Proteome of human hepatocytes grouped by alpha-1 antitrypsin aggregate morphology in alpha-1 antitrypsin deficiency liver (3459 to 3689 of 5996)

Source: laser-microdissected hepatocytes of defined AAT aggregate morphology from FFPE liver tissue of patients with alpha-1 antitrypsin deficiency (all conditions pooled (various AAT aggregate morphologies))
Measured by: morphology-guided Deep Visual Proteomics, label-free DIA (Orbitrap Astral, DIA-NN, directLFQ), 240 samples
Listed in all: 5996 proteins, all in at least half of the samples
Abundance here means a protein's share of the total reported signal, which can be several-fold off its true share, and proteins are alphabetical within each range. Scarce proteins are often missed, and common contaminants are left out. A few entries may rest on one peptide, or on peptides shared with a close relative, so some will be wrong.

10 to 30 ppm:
gene_name	name
AAAS	Aladin
ABHD5	1-acylglycerol-3-phosphate O-acyltransferase ABHD5
ACMSD	2-amino-3-carboxymuconate-6-semialdehyde decarboxylase
AHNAK2	Protein AHNAK2
AIDA	Axin interactor, dorsalization-associated protein
AKT1S1	Proline-rich AKT1 substrate 1
ANK3	Ankyrin-3
ARL6IP1	ADP-ribosylation factor-like protein 6-interacting protein 1
ATG16L1	Autophagy-related protein 16-1
ATXN10	Ataxin-10
B3GAT3	Galactosylgalactosylxylosylprotein 3-beta-glucuronosyltransferase 3
BAG3	BAG family molecular chaperone regulator 3
BBS7	BBSome complex member BBS7
BRIX1	Ribosome biogenesis protein BRX1 homolog
C1RL	Complement C1r subcomponent-like protein
C8B	Complement component C8 beta chain
CA14	Carbonic anhydrase 14
CAMK1D	Calcium/calmodulin-dependent protein kinase type 1D
CAMK2G	Calcium/calmodulin-dependent protein kinase type II subunit gamma
CD82	CD82 antigen
CDV3	Protein CDV3 homolog
CENPV	Centromere protein V
CERS4	Ceramide synthase 4
CFAP44	Cilia- and flagella-associated protein 44
CFHR3	Complement factor H-related protein 3
CLIC2	Chloride intracellular channel protein 2
COG8	Conserved oligomeric Golgi complex subunit 8
COMP	Cartilage oligomeric matrix protein
COPS6	COP9 signalosome complex subunit 6
COX20	Cytochrome c oxidase assembly protein COX20, mitochondrial
CRELD2	Protein disulfide isomerase CRELD2
CSTF3	Cleavage stimulation factor subunit 3
CTSS	Cathepsin S
CUX1	Protein CASP
CYBB	NADPH oxidase 2
CYSTM1	Cysteine-rich and transmembrane domain-containing protein 1
DCAF1	DDB1- and CUL4-associated factor 1
DCAF8	DDB1- and CUL4-associated factor 8
DDX24	ATP-dependent RNA helicase DDX24
DDX28	Probable ATP-dependent RNA helicase DDX28
DENND10P1	Putative DENN domain-containing protein 10 B
DHX16	Pre-mRNA-splicing factor ATP-dependent RNA helicase DHX16
DNAJB4	DnaJ homolog subfamily B member 4
DNAJC19	Mitochondrial import inner membrane translocase subunit TIM14
DNAJC8	DnaJ homolog subfamily C member 8
DNM1	Dynamin-1
DTD1	D-aminoacyl-tRNA deacylase 1
EIF2B1	Translation initiation factor eIF2B subunit alpha
ELOC	Elongin-C
EML1	Echinoderm microtubule-associated protein-like 1
ENGASE	Cytosolic endo-beta-N-acetylglucosaminidase
ENTPD1	Ectonucleoside triphosphate diphosphohydrolase 1
EPM2A	Laforin
EXOC8	Exocyst complex component 8
EXOSC10	Exosome complex component 10
F12	Coagulation factor XII
FAM177A1	Protein FAM177A1
FAM184B	Protein FAM184B
FAM185A	Protein FAM185A
FAM210A	Protein FAM210A
FAM98C	Protein FAM98C
FBLN2	Fibulin-2
FGD4	FYVE, RhoGEF and PH domain-containing protein 4
FHIP2A	FHF complex subunit HOOK interacting protein 2A
FKBP8	Peptidyl-prolyl cis-trans isomerase FKBP8
GBP2	Guanylate-binding protein 2
GEMIN5	Gem-associated protein 5
GGT7	Glutathione hydrolase 7
GIPC1	PDZ domain-containing protein GIPC1
GPC6	Glypican-6
GPR17	Uracil nucleotide/cysteinyl leukotriene receptor
GRSF1	G-rich sequence factor 1
H3C1/H3-3A/H3C15	Histone H3.1
HMBS	Porphobilinogen deaminase
HNF1A	Hepatocyte nuclear factor 1-alpha
HSDL1	Inactive hydroxysteroid dehydrogenase-like protein 1
HSPA12B	Heat shock 70 kDa protein 12B
HSPA14	Heat shock 70 kDa protein 14
HSPB6	Heat shock protein beta-6
IDUA	Alpha-L-iduronidase
IFI16	Gamma-interferon-inducible protein 16
IFI30	Gamma-interferon-inducible lysosomal thiol reductase
IFT27	Intraflagellar transport protein 27 homolog
IGLC2	Immunoglobulin lambda constant 2
IGLV1-47	Immunoglobulin lambda variable 1-47
IK	Protein Red
IL18	Interleukin-18
IMPACT	Protein IMPACT
INTS1	Integrator complex subunit 1
IQSEC1	IQ motif and SEC7 domain-containing protein 1
ITGB3	Integrin beta-3
ITPR3	Inositol 1,4,5-trisphosphate-gated calcium channel ITPR3
LARP4B	La-related protein 4B
LCMT1	Leucine carboxyl methyltransferase 1
LGALS9	Galectin-9
LIMD1	LIM domain-containing protein 1
LIMS1	LIM and senescent cell antigen-like-containing domain protein 1
LRRC41	Leucine-rich repeat-containing protein 41
MAPKAPK2	MAP kinase-activated protein kinase 2
MARCHF5	E3 ubiquitin-protein ligase MARCHF5
MCM3	DNA replication licensing factor MCM3
MDN1	Midasin
MED17	Mediator of RNA polymerase II transcription subunit 17
METTL13	eEF1A lysine and N-terminal methyltransferase
METTL17	Ribosome assembly protein METTL17, mitochondrial
METTL3	N(6)-adenosine-methyltransferase catalytic subunit METTL3
MICAL3	[F-actin]-monooxygenase MICAL3
MIEN1	Migration and invasion enhancer 1
MRPL20	Large ribosomal subunit protein bL20m
MRPL48	Large ribosomal subunit protein mL48
MRPL53	Large ribosomal subunit protein mL53
MRPS25	Small ribosomal subunit protein mS25
MRPS6	Small ribosomal subunit protein bS6m
MSH6	DNA mismatch repair protein Msh6
MTMR9	Myotubularin-related protein 9
NBN	Nibrin
NCCRP1	F-box only protein 50
NCKIPSD	NCK-interacting protein with SH3 domain
NCOR1	Nuclear receptor corepressor 1
NGLY1	Peptide-N(4)-(N-acetyl-beta-glucosaminyl)asparagine amidase
NMT2	Glycylpeptide N-tetradecanoyltransferase 2
NOL6	Nucleolar protein 6
NPL	N-acetylneuraminate lyase
NUDCD1	NudC domain-containing protein 1
NUDT16L1	Tudor-interacting repair regulator protein
NUP37	Nucleoporin Nup37
OSGEP	tRNA N6-adenosine threonylcarbamoyltransferase
PANK1	Pantothenate kinase 1
PAPOLA	Poly(A) polymerase alpha
PARD3	Partitioning defective 3 homolog
PARN	Poly(A)-specific ribonuclease PARN
PBRM1	Protein polybromo-1
PCDH1	Protocadherin-1
PDE4DIP	Myomegalin
PDPK1	3-phosphoinositide-dependent protein kinase 1
PECAM1	Platelet endothelial cell adhesion molecule
PELO	Protein pelota homolog
PEX16	Peroxisomal membrane protein PEX16
PIGU	GPI-anchor transamidase component PIGU
PIN1	Peptidyl-prolyl cis-trans isomerase NIMA-interacting 1
PITPNM1	Membrane-associated phosphatidylinositol transfer protein 1
PLCD1	1-phosphatidylinositol 4,5-bisphosphate phosphodiesterase delta-1
PLEKHA1	Pleckstrin homology domain-containing family A member 1
PLSCR4	Phospholipid scramblase 4
PLTP	Phospholipid transfer protein
PNKP	Bifunctional polynucleotide phosphatase/kinase
POGLUT1	Protein O-glucosyltransferase 1
POLRMT	DNA-directed RNA polymerase, mitochondrial
POSTN	Periostin
PPIL1	Peptidyl-prolyl cis-trans isomerase-like 1
PPM1B	Protein phosphatase 1B
PPP1R21	Protein phosphatase 1 regulatory subunit 21
PRH1	Salivary acidic proline-rich phosphoprotein 1/2
PRKAA2	5'-AMP-activated protein kinase catalytic subunit alpha-2
PRPF38B	Pre-mRNA-splicing factor 38B
PRRC2C	Protein PRRC2C
PSMG1	Proteasome assembly chaperone 1
PTPRF	Receptor-type tyrosine-protein phosphatase F
PXDN	Peroxidasin homolog
RALGAPB	Ral GTPase-activating protein subunit beta
RANBP10	Ran-binding protein 10
RAP2B	Ras-related protein Rap-2b
RCC2	Protein RCC2
RCN2	Reticulocalbin-2
RETN	Resistin
RFC5	Replication factor C subunit 5
RNF31	E3 ubiquitin-protein ligase RNF31
RPF2	Ribosome production factor 2 homolog
RRP9	U3 small nucleolar RNA-interacting protein 2
RTF1	RNA polymerase-associated protein RTF1 homolog
RTKN	Rhotekin
RTP3	Receptor-transporting protein 3
S100A4	Protein S100-A4
SAA2	Serum amyloid A-2 protein
SAFB2	Scaffold attachment factor B2
SCAF11	Protein SCAF11
SCAF4	SR-related and CTD-associated factor 4
SCAMP2	Secretory carrier-associated membrane protein 2
SCFD2	Sec1 family domain-containing protein 2
SCYL2	SCY1-like protein 2
SERPINA11	Serpin A11
SERPINA6	Corticosteroid-binding globulin
SFXN4	Sideroflexin-4
SHC1	SHC-transforming protein 1
SIL1	Nucleotide exchange factor SIL1
SIPA1	Signal-induced proliferation-associated protein 1
SIRPA	Tyrosine-protein phosphatase non-receptor type substrate 1
SLC12A4	Solute carrier family 12 member 4
SLC22A3	Solute carrier family 22 member 3
SLC25A12	Electrogenic aspartate/glutamate antiporter SLC25A12, mitochondrial
SLC27A1	Long-chain fatty acid transport protein 1
SLC35A4	SLC35A4 upstream open reading frame protein
SLC35B2	Adenosine 3'-phospho 5'-phosphosulfate transporter 1
SLC43A1	Large neutral amino acids transporter small subunit 3
SPG21	Maspardin
SRA1	Steroid receptor RNA activator 1
SRBD1	S1 RNA-binding domain-containing protein 1
SRSF6	Serine/arginine-rich splicing factor 6
SRXN1	Sulfiredoxin-1
STAG1	Cohesin subunit SA-1
STK38L	Serine/threonine-protein kinase 38-like
SUN1	SUN domain-containing protein 1
TBC1D13	TBC1 domain family member 13
TBC1D8B	TBC1 domain family member 8B
TBK1	Serine/threonine-protein kinase TBK1
TCOF1	Treacle protein
TIMM23	Mitochondrial import inner membrane translocase subunit Tim23
TMEM30A	Cell cycle control protein 50A
TNFAIP8L1	Tumor necrosis factor alpha-induced protein 8-like protein 1
TOR1B	Torsin-1B
TRAPPC11	Trafficking protein particle complex subunit 11
TRMT112	Multifunctional methyltransferase subunit TRM112-like protein
TTC39B	Tetratricopeptide repeat protein 39B
TUBGCP2	Gamma-tubulin complex component 2
U2SURP	U2 snRNP-associated SURP motif-containing protein
UACA	Uveal autoantigen with coiled-coil domains and ankyrin repeats
UBXN1	UBX domain-containing protein 1
UBXN6	UBX domain-containing protein 6
UQCC1	Ubiquinol-cytochrome c reductase complex assembly factor 1
USP4	Ubiquitin carboxyl-terminal hydrolase 4
USP8	Ubiquitin carboxyl-terminal hydrolase 8
VAMP4	Vesicle-associated membrane protein 4
VBP1	Prefoldin subunit 3
VPS13D	Intermembrane lipid transfer protein VPS13D
VPS26C	Vacuolar protein sorting-associated protein 26C
VWA1	von Willebrand factor A domain-containing protein 1
WDR36	WD repeat-containing protein 36
XPC	DNA repair protein complementing XP-C cells
XPO4	Exportin-4
ZC3H14	Zinc finger CCCH domain-containing protein 14
ZG16B	Pancreatic adenocarcinoma up-regulated factor